# Streptomyces coelicolor SCO3299, 3'-phosphate/5'-hydroxy nucleic acid ligase

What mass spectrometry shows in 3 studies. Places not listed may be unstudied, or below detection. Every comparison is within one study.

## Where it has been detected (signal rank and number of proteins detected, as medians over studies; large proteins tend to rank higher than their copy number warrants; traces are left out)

- cultured cells [no. 1000 of 1700 (2 studies, 820 to 1200)]

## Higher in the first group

- tetracycline (0.25 µg/ml, 2 h) vs untreated, in wild type, in 70S ribosome fractions from wild-type Streptomyces coelicolor A3(2) cells: quantified only in WT tetracycline (n=4)

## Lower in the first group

- wblC deletion vs wild type, both treated with tetracycline, in 70S ribosome fractions from Streptomyces coelicolor A3(2) wblC deletion mutant cells vs 70S ribosome fractions from wild-type Streptomyces coelicolor A3(2) cells: quantified only in WT tetracycline (n=4)